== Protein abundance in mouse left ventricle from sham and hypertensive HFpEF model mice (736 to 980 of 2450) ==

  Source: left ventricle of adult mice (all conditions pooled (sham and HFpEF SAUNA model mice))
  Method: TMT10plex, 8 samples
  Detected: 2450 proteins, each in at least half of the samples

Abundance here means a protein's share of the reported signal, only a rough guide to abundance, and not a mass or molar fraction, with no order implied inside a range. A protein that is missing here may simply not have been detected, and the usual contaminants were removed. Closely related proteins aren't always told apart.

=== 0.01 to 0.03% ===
Abcb7 (Iron-sulfur clusters transporter ABCB7, mitochondrial); Abcf1 (ATP-binding cassette sub-family F member 1); Ablim2 (Actin-binding LIM protein 2); Acaa1a/Acaa1b (3-ketoacyl-CoA thiolase A, peroxisomal); Acacb (Acetyl-CoA carboxylase 2); Acad11 (Acyl-CoA dehydrogenase family member 11); Acsf2 (Medium-chain acyl-CoA ligase ACSF2, mitochondrial); Actr1b (Beta-centractin); Acy3 (N-acyl-aromatic-L-amino acid amidohydrolase (carboxylate-forming)); Acyp1 (Acylphosphatase-1); Afm (Afamin); Alyref/Alyref2 (THO complex subunit 4); Anp32a (Acidic leucine-rich nuclear phosphoprotein 32 family member A); Anxa4 (Annexin A4); Ap2b1 (AP-2 complex subunit beta); Apmap (Adipocyte plasma membrane-associated protein); Apoa2 (Apolipoprotein A-II); Apoe (Apolipoprotein E); Arf1/Arf3/Arf2 (ADP-ribosylation factor 1); Arpc4 (Actin-related protein 2/3 complex subunit 4); Aspn (Asporin); Asrgl1 (Isoaspartyl peptidase/L-asparaginase); Atad1 (Outer mitochondrial transmembrane helix translocase); Atp5f1e (ATP synthase F(1) complex subunit epsilon, mitochondrial); Atp6v1a (V-type proton ATPase catalytic subunit A); Bcap31 (B-cell receptor-associated protein 31); Bckdhb (2-oxoisovalerate dehydrogenase subunit beta, mitochondrial); Ca1 (Carbonic anhydrase 1); Calm3/Calm2/Calm1/… (Calmodulin-3); Cap2 (Adenylyl cyclase-associated protein 2).
Caskin2 (Caskin-2); Cavin3 (Caveolae-associated protein 3); Cct7 (T-complex protein 1 subunit eta); Cdc37 (Hsp90 co-chaperone Cdc37); Cdc42 (Cell division control protein 42 homolog); Chchd2 (Coiled-coil-helix-coiled-coil-helix domain-containing protein 2); Cmbl (Carboxymethylenebutenolidase homolog); Cmpk2 (UMP-CMP kinase 2, mitochondrial); Coq3 (Ubiquinone biosynthesis O-methyltransferase, mitochondrial); Coq4 (Ubiquinone biosynthesis protein COQ4 homolog, mitochondrial); Coro6 (Coronin-6); Cox6a2 (Cytochrome c oxidase subunit 6A2, mitochondrial); Cp (Ceruloplasmin); Cse1l (Exportin-2); Cyb5a (Cytochrome b5); Dars1 (Aspartate--tRNA ligase, cytoplasmic); Ddah2 (Putative hydrolase DDAH2); Ddx1 (ATP-dependent RNA helicase DDX1); Dhodh (Dihydroorotate dehydrogenase (quinone), mitochondrial); Dnaja2 (DnaJ homolog subfamily A member 2); Dnaja4 (DnaJ homolog subfamily A member 4); Dpysl3 (Dihydropyrimidinase-related protein 3); Drg2 (Developmentally-regulated GTP-binding protein 2); Dst (Dystonin); Dstn (Destrin); Dync1li1 (Cytoplasmic dynein 1 light intermediate chain 1); Dynlrb1 (Dynein light chain roadblock-type 1); Egfr (Epidermal growth factor receptor); Eif2s1 (Eukaryotic translation initiation factor 2 subunit 1); Eif3f (Eukaryotic translation initiation factor 3 subunit F).
Eif4h (Eukaryotic translation initiation factor 4H); Eloc (Elongin-C); Eml2 (Echinoderm microtubule-associated protein-like 2); F2 (Prothrombin); Fah (Fumarylacetoacetase); Fahd2a (Oxaloacetate tautomerase Fahd2a, mitochondrial); Fdx1 (Adrenodoxin, mitochondrial); Fdxr (NADPH:adrenodoxin oxidoreductase, mitochondrial); Fhl1 (Four and a half LIM domains protein 1); Fn1 (Fibronectin); Fth1 (Ferritin heavy chain); Fus (RNA-binding protein FUS); Fyco1 (FYVE and coiled-coil domain-containing protein 1); Gars1 (Glycine--tRNA ligase); Gbe1 (1,4-alpha-glucan-branching enzyme); Glo1 (Lactoylglutathione lyase); Glrx3 (Glutaredoxin-3); Glul (Glutamine synthetase); Gmps (GMP synthase [glutamine-hydrolyzing]); Gpcpd1 (Glycerophosphocholine phosphodiesterase GPCPD1); Gsk3b (Glycogen synthase kinase-3 beta); Gstm2 (Glutathione S-transferase Mu 2); Gstm5 (Glutathione S-transferase Mu 5); H1-4 (Histone H1.4); Hdgf (Hepatoma-derived growth factor); Higd1a (HIG1 domain family member 1A, mitochondrial); Hint2 (Adenosine 5'-monophosphoramidase HINT2); Hnrnpa0 (Heterogeneous nuclear ribonucleoprotein A0); Hp1bp3 (Heterochromatin protein 1-binding protein 3); Hspb6 (Heat shock protein beta-6).
Ipo5 (Importin-5); Iscu (Iron-sulfur cluster assembly enzyme ISCU); Itga6 (Integrin alpha-6); Itih1 (Inter-alpha-trypsin inhibitor heavy chain H1); Itpa (Inosine triphosphate pyrophosphatase); Klhl41 (Kelch-like protein 41); Kyat1 (Kynurenine--oxoglutarate transaminase 1); Lama5 (Laminin subunit alpha-5); Lasp1 (LIM and SH3 domain protein 1); Ldhd (Probable D-lactate dehydrogenase, mitochondrial); Lias (Lipoyl synthase, mitochondrial); Limch1 (LIM and calponin homology domains-containing protein 1); Lims1 (LIM and senescent cell antigen-like-containing domain protein 1); Lnpep (Leucyl-cystinyl aminopeptidase); Lta4h (Leukotriene A-4 hydrolase); Mapre2 (Microtubule-associated protein RP/EB family member 2); Me1 (NADP-dependent malic enzyme); Mecr (Enoyl-[acyl-carrier-protein] reductase, mitochondrial); Mgll (Monoglyceride lipase); Mif (Macrophage migration inhibitory factor); Mipep (Mitochondrial intermediate peptidase); Mlip (Muscular LMNA-interacting protein); Mpi (Mannose-6-phosphate isomerase); Mrpl12 (Large ribosomal subunit protein bL12m); Mrpl15 (Large ribosomal subunit protein uL15m); Mrpl37 (Large ribosomal subunit protein mL37); Mrpl39 (Large ribosomal subunit protein mL39); Mrpl44 (Large ribosomal subunit protein mL44); Mrpl46 (Large ribosomal subunit protein mL46); Mrpl47 (Large ribosomal subunit protein uL29m).
Mrps23 (Small ribosomal subunit protein mS23); Mrps30 (Large ribosomal subunit protein mL65); Mtatp8 (ATP synthase F(0) complex subunit 8); Mtres1 (Mitochondrial transcription rescue factor 1); Myh3 (Myosin-3); Myl12b (Myosin regulatory light chain 12B); Myl6 (Myosin light polypeptide 6); Nap1l1 (Nucleosome assembly protein 1-like 1); Naxe (NAD(P)H-hydrate epimerase); Ndufa11 (NADH dehydrogenase [ubiquinone] 1 alpha subcomplex subunit 11); Nmnat3 (Nicotinamide/nicotinic acid mononucleotide adenylyltransferase 3); Nol3 (Nucleolar protein 3); Nono (Non-POU domain-containing octamer-binding protein); Npm1 (Nucleophosmin); Nqo1 (NAD(P)H dehydrogenase [quinone] 1); Nqo2 (Ribosyldihydronicotinamide dehydrogenase [quinone]); Nsfl1c (NSFL1 cofactor p47); Nutf2 (Nuclear transport factor 2); Opa3 (Optic atrophy 3 protein homolog); Pam16 (Mitochondrial import inner membrane translocase subunit TIM16); Pank4 (4'-phosphopantetheine phosphatase); Parvb (Beta-parvin); Pcbd2/Pcbd1 (Pterin-4-alpha-carbinolamine dehydratase 2); Pdap1 (28 kDa heat- and acid-stable phosphoprotein); Pdcd5 (Programmed cell death protein 5); Pfn1 (Profilin-1); Pgp (Glycerol-3-phosphate phosphatase); Phpt1 (14 kDa phosphohistidine phosphatase); Pin1 (Peptidyl-prolyl cis-trans isomerase NIMA-interacting 1); Plaa (Phospholipase A-2-activating protein).
Plg (Plasminogen); Plin2 (Perilipin-2); Plin5 (Perilipin-5); Pln (Phospholamban); Plpbp (Pyridoxal phosphate homeostasis protein); Ppid (Peptidyl-prolyl cis-trans isomerase D); Ppp1r3a (Protein phosphatase 1 regulatory subunit 3A); Ppp1r7 (Protein phosphatase 1 regulatory subunit 7); Ppp3ca (Protein phosphatase 3 catalytic subunit alpha); Prdx4 (Peroxiredoxin-4); Psap (Prosaposin); Psmb1 (Proteasome subunit beta type-1); Psmc4 (26S proteasome regulatory subunit 6B); Psmd14 (26S proteasome non-ATPase regulatory subunit 14); Psmd6 (26S proteasome non-ATPase regulatory subunit 6); Psme1 (Proteasome activator complex subunit 1); Ptgr2 (Prostaglandin reductase 2); Pxdn (Peroxidasin homolog); Rab11a/Rab11b (Ras-related protein Rab-11A); Rab14 (Ras-related protein Rab-14); Rab2a (Ras-related protein Rab-2A); Rab6a (Ras-related protein Rab-6A); Ranbp1 (Ran-specific GTPase-activating protein); Rasip1 (Ras-interacting protein 1); Rbmxl1 (RNA binding motif protein, X-linked-like-1); Rexo2 (Oligoribonuclease, mitochondrial); Rhoa (Transforming protein RhoA); Rilp (Rab-interacting lysosomal protein); Rpl10/Rpl10l (Large ribosomal subunit protein uL16); Rpl13 (Large ribosomal subunit protein eL13).
Rpl13a (Large ribosomal subunit protein uL13); Rpl26 (Large ribosomal subunit protein uL24); Rpl30 (Large ribosomal subunit protein eL30); Rpl4 (Large ribosomal subunit protein uL4); Rpl6 (Large ribosomal subunit protein eL6); Rpl8 (Large ribosomal subunit protein uL2); Rplp0 (Large ribosomal subunit protein uL10); Rpn1 (Dolichyl-diphosphooligosaccharide--protein glycosyltransferase subunit 1); Rps15a (Small ribosomal subunit protein uS8); Rps17 (Small ribosomal subunit protein eS17); Rps18 (Small ribosomal subunit protein uS13); Rps27a/Uba52/Ubb/… (Ubiquitin-ribosomal protein eS31 fusion protein); Rps28 (Small ribosomal subunit protein eS28); Rps7 (Small ribosomal subunit protein eS7); Rsu1 (Ras suppressor protein 1); Rtcb (RNA-splicing ligase RtcB homolog); Ruvbl1 (RuvB-like 1); S100a10 (Protein S100-A10); Sco1 (Protein SCO1 homolog, mitochondrial); Scp2 (Sterol carrier protein 2); Septin2 (Septin-2); Septin7 (Septin-7); Serbp1 (SERPINE1 mRNA-binding protein 1); Serpina1a (Alpha-1-antitrypsin 1-1); Serpinc1 (Antithrombin-III); Sgcb (Beta-sarcoglycan); Sgta (Small glutamine-rich tetratricopeptide repeat-containing protein alpha); Sh3glb1 (Endophilin-B1); Sh3glb2 (Endophilin-B2); Shmt1 (Serine hydroxymethyltransferase, cytosolic).
Sirt3 (NAD-dependent protein deacetylase sirtuin-3); Slc8a1 (Sodium/calcium exchanger 1); Slirp (SRA stem-loop-interacting RNA-binding protein, mitochondrial); Smpx (Small muscular protein); Snrpb/Snrpn (Small nuclear ribonucleoprotein-associated protein B); St13 (Hsc70-interacting protein); Synpo (Synaptopodin); Synpo2 (Synaptopodin-2); Tagln2 (Transgelin-2); Tango2 (Transport and Golgi organization 2 homolog); Tars2 (Threonine--tRNA ligase, mitochondrial); Tbca (Tubulin-specific chaperone A); Tcap (Telethonin); Tcp1 (T-complex protein 1 subunit alpha); Timm10 (Mitochondrial import inner membrane translocase subunit Tim10); Timm9 (Mitochondrial import inner membrane translocase subunit Tim9); Tmed4 (Transmembrane emp24 domain-containing protein 4); Tmem11 (Transmembrane protein 11, mitochondrial); Tmem126a (Transmembrane protein 126A); Tmlhe (Trimethyllysine dioxygenase, mitochondrial); Tmpo (Lamina-associated polypeptide 2, isoforms beta/delta/epsilon/gamma); Tollip (Toll-interacting protein); Tpm2 (Tropomyosin beta chain); Tpp2 (Tripeptidyl-peptidase 2); Tppp3 (Tubulin polymerization-promoting protein family member 3); Trappc3 (Trafficking protein particle complex subunit 3); Tsfm (Elongation factor Ts, mitochondrial); Twf2 (Twinfilin-2); Txn (Thioredoxin); Txnl1 (Thioredoxin-like protein 1).
Ube2n (Ubiquitin-conjugating enzyme E2 N); Uso1 (General vesicular transport factor p115); Vapa (Vesicle-associated membrane protein-associated protein A); Vtn (Vitronectin); Wasf2 (Actin-binding protein WASF2).